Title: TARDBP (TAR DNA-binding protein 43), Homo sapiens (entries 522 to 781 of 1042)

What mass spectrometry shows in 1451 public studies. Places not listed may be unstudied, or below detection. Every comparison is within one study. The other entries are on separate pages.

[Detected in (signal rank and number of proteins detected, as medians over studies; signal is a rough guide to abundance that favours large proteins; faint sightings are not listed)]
podocytes; rank 790 of 2700 (2 studies, 700 to 880)
H460 cells; rank 1100 of 4800 (2 studies, 750 to 1400)
brain microvascular endothelial cells; rank 1100 of 4900 (5 studies, 920 to 2200)
Expi293F cells; rank 900 of 3400 (1 study)
HGEK-16 gingival keratinocytes (Homo sapiens with Aggregatibacter aphrophilus); rank 880 of 3300 (1 study)
endothelial colony forming cells; rank 1400 of 8300 (1 study)
H292 cells; rank 630 of 1700 (1 study)
KBM-7 cells; rank 1300 of 7500 (1 study)
HMEC-1 cells; rank 900 of 3300 (1 study)
colon mucosa; rank 950 of 3700 (4 studies, 760 to 1400)
Caco-2 cells; rank 1000 of 4500 (7 studies, 280 to 2100)
BeWo b30 cells; rank 990 of 4000 (1 study)
Hs 766T cells; rank 760 of 2400 (2 studies, 650 to 870)
Patu-T cells; rank 820 of 2800 (1 study)
cerebellum; rank 960 of 3700 (4 studies, 670 to 1200)
skin fibroblasts; rank 980 of 3900 (10 studies, middle half 940 to 1000)
MDA-MB-468 cells; rank 1200 of 5400 (4 studies, 600 to 1400)
RPTEC/TERT1 cells; rank 910 of 3300 (2 studies, 840 to 970)
bone marrow plasma cells; rank 1100 of 4900 (2 studies, 960 to 1300)
ascending colon; rank 750 of 2300 (1 study)
PEER cells; rank 920 of 3400 (1 study)
lung tumor; rank 1100 of 4700 (5 studies, 640 to 2200)
1BR3-hTERT cells; rank 1400 of 7400 (1 study)
NCH82 cells; rank 810 of 2600 (1 study)
WPMY-1 cells; rank 880 of 3100 (1 study)
placenta barrier model; rank 1300 of 7000 (1 study)
head and neck squamous cell carcinoma tumor; rank 1500 of 9200 (1 study)
SiHa cells (Homo sapiens with Human papillomavirus type 16); rank 1000 of 3900 (1 study)
pancreatic neuroendocrine neoplasm; rank 1300 of 7000 (1 study)
GAMG cells; rank 1300 of 7000 (2 studies, 810 to 1900)
myoblasts; rank 830 of 2700 (2 studies, 650 to 1000)
iPSC-derived cardioids; rank 1100 of 4600 (1 study)
H4 neuroglioma cells; rank 960 of 3500 (1 study)
maternal-fetal contact region; rank 570 of 1200 (1 study)
HPAF-II cells; rank 1000 of 3800 (2 studies, 980 to 1100)
CFPAC-1 cells; rank 770 of 2200 (2 studies, 610 to 940)
Capan-2 cells; rank 820 of 2400 (3 studies, 590 to 1000)
bladder cancer cell lines; rank 1200 of 4900 (1 study)
skin-derived mast cells; rank 1100 of 4100 (1 study)
THP-1 macrophages (Homo sapiens with Vaccinia virus); rank 1400 of 7200 (1 study)
cardiac fibroblasts; rank 950 of 3200 (2 studies, 900 to 990)
PL45 cells; rank 840 of 2500 (1 study)
colorectal tumor; rank 1100 of 4000 (5 studies, 690 to 1200)
air-liquid interface bronchial epithelial cultures (Homo sapiens with Rhinovirus C); rank 740 of 1900 (1 study)
urinary bladder; rank 930 of 3100 (2 studies, 870 to 990)
aortic endothelial cells; rank 1300 of 6100 (2 studies, 1100 to 1600)
mature monocyte-derived dendritic cells (Homo sapiens with human herpesvirus 1); rank 1000 of 3800 (1 study)
Kasumi-1 cells; rank 1100 of 4500 (3 studies, 900 to 1500)
MRC-5 cells (Homo sapiens with Simian adenovirus Y25 with Severe acute respiratory syndrome coronavirus 2); rank 1300 of 5900 (1 study)
myoblasts (Homo sapiens with Zika virus); rank 980 of 3300 (1 study)
ARPE-19 cells; rank 1400 of 6600 (2 studies, 1100 to 1600)
naive pluripotent stem cells; rank 1100 of 4300 (1 study)
ovarian carcinoma; rank 1100 of 4400 (1 study)
cholangiocytes; rank 1500 of 7500 (1 study)
triple-negative breast cancer cells; rank 820 of 2300 (1 study)
HFF-1 cells (Homo sapiens with Monkeypox virus); rank 960 of 3000 (1 study)
right ventricle myocardium; rank 890 of 2600 (1 study)
anterior lens capsule; rank 1300 of 5500 (1 study)
ACHN cells; rank 1000 of 3400 (1 study)
monocyte-derived macrophages; rank 1200 of 5000 (8 studies, middle half 1100 to 1500)
MEL202 R625G-DEG cells; rank 1600 of 7900 (1 study)
neuroblastoma cells; rank 700 of 1600 (3 studies, 460 to 1300)
metastatic tumor; rank 810 of 2100 (1 study)
testicular peritubular cells; rank 890 of 2600 (2 studies, 680 to 1100)
mitral valve; rank 960 of 3000 (1 study)
foreskin fibroblasts; rank 970 of 3000 (3 studies, 950 to 2200)
SNU-387 cells; rank 1400 of 6300 (2 studies, 1000 to 1800)
trophoblast stem cells; rank 1300 of 5200 (2 studies, 950 to 1600)
colon; rank 1200 of 4300 (9 studies, middle half 880 to 1400)
HFFF2 cells; rank 1500 of 6700 (1 study)
LM2 cells; rank 1500 of 7400 (1 study)
CHP-212 cells; rank 790 of 1900 (1 study)
pancreatic tumor epithelium; rank 1000 of 3200 (1 study)
MCF7 and T47D cells; rank 1600 of 7400 (1 study)
ECRF24 cells; rank 1000 of 3300 (1 study)
intermediate monocytes; rank 1200 of 4100 (1 study)
paraganglioma; rank 1100 of 3500 (1 study)
prostate tumor xenograft; rank 710 of 1500 (1 study)
DU145 cells; rank 1400 of 6200 (2 studies, 1100 to 1700)
embryo; rank 630 of 1200 (1 study)
MCF7-TR cells; rank 650 of 1300 (1 study)
CD4+CCR6+ T cells; rank 1300 of 5000 (1 study)
esophageal epithelium; rank 920 of 2500 (1 study)
pancreatic cancer cell lines; rank 1100 of 3500 (1 study)
bone marrow mesenchymal stem cells; rank 1200 of 4000 (3 studies, 800 to 2200)
tumor interstitial fluid; rank 880 of 2200 (1 study)
tonsil; rank 1100 of 3600 (2 studies, 1000 to 1200)
pancreatic islets; rank 1300 of 4700 (3 studies, 1100 to 1400)
SW480 and SW620 cells; rank 1100 of 3700 (1 study)
H1299 cells; rank 1600 of 7300 (3 studies, 870 to 1700)
Ishikawa cells; rank 1400 of 5400 (2 studies, 500 to 2200)
SK-HEP-1 cells; rank 1100 of 3600 (1 study)
HEK293T cells (Homo sapiens with Human immunodeficiency virus 1); rank 530 of 800 (1 study)
HPDE cells; rank 940 of 2500 (1 study)
UM-UC-3 cells; rank 1200 of 4100 (2 studies, 1000 to 1400)
HEK293T cells (Homo sapiens with Human immunodeficiency virus 2); rank 540 of 820 (1 study)
Burkitt lymphoma tumor; rank 1300 of 4900 (1 study)
testis; rank 1200 of 3900 (2 studies, 880 to 1500)
bronchial epithelial cells; rank 1200 of 3700 (3 studies, 580 to 2100)
Caki-2 cells; rank 870 of 2100 (2 studies, 630 to 1100)
cartilage chondrocytes; rank 1100 of 3100 (1 study)
cancer cell lines; rank 1600 of 6900 (2 studies, 1500 to 1700)
distal colon; rank 760 of 1600 (1 study)
pericytes; rank 1600 of 6500 (1 study)
HFF-1 cells (Homo sapiens with Human betaherpesvirus 5); rank 1400 of 5100 (1 study)
RD cells (Homo sapiens with Enterovirus A71); rank 980 of 2600 (1 study)
oral squamous cell carcinoma; rank 1300 of 4600 (1 study)
osteosarcoma cells; rank 1600 of 7100 (1 study)
proximal colon; rank 760 of 1600 (1 study)
WI-38 cells; rank 970 of 2500 (1 study)
bile duct; rank 1300 of 4600 (1 study)
synovial fibroblasts; rank 1500 of 6000 (1 study)
lung; rank 1100 of 3200 (10 studies, middle half 810 to 1500)
epithelial cells; rank 1000 of 2900 (1 study)
skin; rank 1100 of 3400 (11 studies, middle half 1000 to 1700)
SQ20B cells; rank 1100 of 3200 (1 study)
temporal cortex; rank 1400 of 4800 (2 studies, 1300 to 1400)
cytotrophoblast progenitor cells; rank 1100 of 2900 (1 study)
PANC-1 and stellate cell co-culture; rank 930 of 2200 (1 study)
esophagus; rank 1300 of 4600 (4 studies, 920 to 2000)
left ventricle myocardium; rank 1000 of 2700 (2 studies, 730 to 1300)
bone marrow mesenchymal stromal cells; rank 1400 of 4800 (2 studies, 1200 to 1500)
kidney tubular epithelial cells; rank 1900 of 9200 (1 study)
pancreas; rank 1000 of 2600 (5 studies, 700 to 1500)
intervertebral disc (Homo sapiens with Mycobacterium tuberculosis); rank 740 of 1400 (1 study)
prostate; rank 1000 of 2500 (3 studies, 720 to 1400)
upper respiratory tract swabs (Homo sapiens with Severe acute respiratory syndrome coronavirus 2); rank 700 of 1200 (1 study)
2-cell embryo; rank 1600 of 6100 (1 study)
iPSC-derived microglia; rank 1400 of 4800 (4 studies, 980 to 1700)
QH cells; rank 1200 of 3500 (1 study)
IGROV1 cells; rank 1400 of 5200 (1 study)
lung microvascular endothelial cells; rank 1400 of 4600 (1 study)
A-498 cells; rank 1500 of 5300 (2 studies, 1200 to 1700)
iPSC-derived macrophages; rank 1400 of 4500 (4 studies, 1100 to 1800)
kidney cortex; rank 1400 of 4600 (2 studies, 1200 to 1600)
placenta; rank 930 of 2100 (2 studies, 910 to 950)
skeletal muscle fibers; rank 1100 of 2700 (2 studies, 740 to 1400)
myospheres; rank 1000 of 2500 (1 study)
PC-3 and PC-3M cells; rank 1100 of 2600 (1 study)
ABC-1 cells; rank 1200 of 3300 (1 study)
brown adipocytes; rank 1100 of 3100 (1 study)
appendix; rank 930 of 2000 (1 study)
intervertebral disc; rank 770 of 1400 (1 study)
exocrine pancreas parenchyma; rank 1000 of 2500 (1 study)
vertebra; rank 1600 of 5700 (1 study)
blood neutrophils; rank 1300 of 3900 (8 studies, middle half 1100 to 1500)
SNU-C5 cells (Homo sapiens with Escherichia coli); rank 2000 of 9100 (1 study)
thoracic aorta; rank 1700 of 6800 (1 study)
SNU-C5 cells; rank 1900 of 8000 (1 study)
breast; rank 1100 of 2600 (5 studies, 760 to 1300)
colon goblet cells; rank 1700 of 6800 (1 study)
intracellular in epithelial cells (Pseudomonas aeruginosa with Homo sapiens); rank 1400 of 4200 (1 study)
Hep3B2.1-7 cells; rank 1700 of 6600 (1 study)
bone marrow reticulocytes; rank 890 of 1700 (1 study)
right atrium; rank 1500 of 5200 (2 studies, 1300 to 1700)
THP-1 cells (Homo sapiens with Mycobacterium marinum); rank 1200 of 3100 (1 study)
olfactory bulb; rank 1200 of 3000 (2 studies, 1000 to 1300)
NIH:OVCAR-3 cells; rank 1500 of 4900 (1 study)
mature scar; rank 810 of 1400 (1 study)
hCMEC/D3 cells; rank 1600 of 5500 (2 studies, 1000 to 2200)
lymph node; rank 970 of 2000 (1 study)
chorionic villi; rank 840 of 1500 (1 study)
OVSAHO cells; rank 1500 of 5000 (1 study)
prefrontal cortex; rank 2000 of 8500 (1 study)
neutrophils; rank 1200 of 3200 (3 studies, 1000 to 1600)
ovarian clear cell carcinoma cells; rank 1700 of 6100 (1 study)
primary hepatocytes; rank 1600 of 5400 (2 studies, 1500 to 1700)
iris; rank 1100 of 2800 (1 study)
decidua; rank 960 of 1900 (1 study)
pelvis; rank 1600 of 5400 (1 study)
retinal pigment epithelium; rank 1900 of 7100 (1 study)
meibomian gland carcinoma cells; rank 1400 of 3800 (1 study)
aortic valve; rank 1400 of 3800 (1 study)
HaCaT cells (Homo sapiens with Human alphaherpesvirus 1); rank 1700 of 5800 (1 study)
MKN cells; rank 1000 of 2200 (1 study)
cervical squamous cell carcinoma cells; rank 1800 of 6300 (1 study)
skull; rank 1600 of 5100 (1 study)
olfactory mucosa; rank 1300 of 3300 (1 study)
SUIT-2.028 cells; rank 930 of 1700 (1 study)
SNU-423 cells; rank 1800 of 6600 (1 study)
ES-2 cells; rank 1600 of 4800 (1 study)
kidney; rank 1300 of 3200 (7 studies, 600 to 1900)
HFFF2 cells (Homo sapiens with Human betaherpesvirus 5); rank 1900 of 6800 (1 study)
glioblastoma tumor; rank 1300 of 3100 (1 study)
coronary artery smooth muscle cells; rank 1400 of 3600 (2 studies, 1200 to 1500)
pericytes (Homo sapiens with Severe acute respiratory syndrome coronavirus 2); rank 1800 of 6500 (1 study)
giant cell tumor of bone cells; rank 1900 of 7000 (1 study)
brain; rank 1500 of 4500 (4 studies, 540 to 1700)
terminal ileum; rank 880 of 1500 (1 study)
osteoblasts; rank 1900 of 7100 (1 study)
SW1710 cells; rank 1100 of 2500 (1 study)
occipital cortex; rank 1400 of 3800 (1 study)
UMRC-2 cells; rank 1100 of 2400 (1 study)
epidermal keratinocytes; rank 1200 of 2900 (3 studies, 660 to 1900)
fibroblasts (Homo sapiens with Human betaherpesvirus 5); rank 1900 of 6900 (1 study)
melanoma tumor; rank 1200 of 2700 (1 study)
pericytes (Homo sapiens with Human immunodeficiency virus 1 with Severe acute respiratory syndrome coronavirus 2); rank 1800 of 6500 (1 study)
C-33 A cells; rank 840 of 1400 (1 study)
stratum corneum; rank 1400 of 3500 (1 study)
SiHa cells; rank 870 of 1400 (1 study)
kidney tubulointerstitium; rank 1900 of 6800 (1 study)
reticulocytes; rank 780 of 1200 (1 study)
HFFF-TERT fibroblasts (Homo sapiens with Human betaherpesvirus 5); rank 1900 of 7000 (2 studies, 1600 to 2300)
liver; rank 1600 of 4700 (20 studies, middle half 1300 to 2200)
Hs 578T cells; rank 1700 of 5600 (2 studies, 1700 to 1800)
NCI-H292 cells; rank 1000 of 2000 (1 study)
pancreatic ductal adenocarcinoma cells; rank 880 of 1400 (1 study)
MDA-MB-436 cells; rank 940 of 1600 (1 study)
RERF-LC-KJ cells; rank 1300 of 3300 (1 study)
glomerulus; rank 1000 of 1800 (4 studies, 800 to 1100)
sputum; rank 1100 of 2200 (2 studies, 1000 to 1200)
thyroid gland; rank 1500 of 4100 (2 studies, 1100 to 1900)
entorhinal cortex; rank 1600 of 4800 (1 study)
epidermis; rank 1100 of 2200 (2 studies, 1100 to 1200)
A549-hACE2 cells (Homo sapiens with Severe acute respiratory syndrome coronavirus 2); rank 1900 of 6700 (1 study)
fibroblastic foci; rank 1200 of 2700 (1 study)
A549-hACE2 cells; rank 2000 of 6700 (1 study)
menstrual blood-derived mesenchymal stem cells; rank 860 of 1300 (1 study)
colon submucosa/wall; rank 1300 of 3000 (1 study)
pancreatic stroma; rank 1100 of 2000 (1 study)
perirhinal cortex; rank 1700 of 4900 (1 study)
KURAMOCHI cells; rank 1700 of 5100 (1 study)
bone marrow; rank 1500 of 3800 (2 studies, 730 to 2300)
iPSC-derived retinal pigment epithelium; rank 2100 of 7600 (1 study)
glomeruli; rank 1500 of 3800 (2 studies, 630 to 2400)
germinal vesicle oocytes; rank 1900 of 6000 (1 study)
CA1 region of hippocampus; rank 1800 of 5300 (1 study)
thyroid; rank 1100 of 2000 (2 studies, 1100 to 1200)
HepaRG cells; rank 1200 of 2200 (3 studies, 860 to 1200)
CHME3 cells; rank 1500 of 3800 (1 study)
middle temporal gyrus; rank 1400 of 3200 (1 study)
left atrium; rank 1800 of 5300 (1 study)
SGBS preadipocytes; rank 1300 of 2600 (1 study)
white matter; rank 1800 of 5200 (2 studies, 1400 to 2200)
adipose tissue mast cells; rank 1400 of 3000 (1 study)
kidney tubules; rank 1800 of 5000 (1 study)
HCCLM3 cells; rank 1900 of 5800 (1 study)
sensorimotor cortex; rank 1400 of 3200 (1 study)
frontal cortex; rank 1600 of 3900 (4 studies, 1200 to 2300)
CaOV3 cells; rank 1800 of 5000 (1 study)
hepatocytes; rank 1500 of 3500 (7 studies, 860 to 1900)
gastric tumor tissue immune cells; rank 1000 of 1600 (1 study)
cerebral cortex; rank 1900 of 5500 (5 studies, 1400 to 3400)
skin mast cells; rank 1400 of 2900 (1 study)
ileum; rank 1600 of 3500 (1 study)
urothelial tumoroids; rank 1600 of 3800 (1 study)
RC-K8 cells; rank 2300 of 7800 (1 study)
heart; rank 1700 of 4200 (3 studies, 630 to 1800)
duodenum; rank 1000 of 1500 (1 study)
platelets; rank 1400 of 2800 (2 studies, 630 to 2200)
low-grade serous ovarian cancer cells; rank 1500 of 3400 (1 study)
soleus muscle; rank 1600 of 3600 (1 study)
anus; rank 1300 of 2600 (1 study)
left ventricle; rank 1900 of 5000 (5 studies, 1500 to 2700)
trophectoderm stem cells; rank 1500 of 3000 (1 study)
hepatocyte spheroids; rank 1500 of 3200 (3 studies, 760 to 1600)
skeletal muscle; rank 1500 of 3200 (7 studies, 1200 to 3400)
prostate tumor orthograft (Homo sapiens with Mus musculus); rank 1500 of 3000 (1 study)
heart left ventricle; rank 2000 of 5500 (3 studies, 1100 to 2200)
femoral artery; rank 1700 of 3600 (1 study)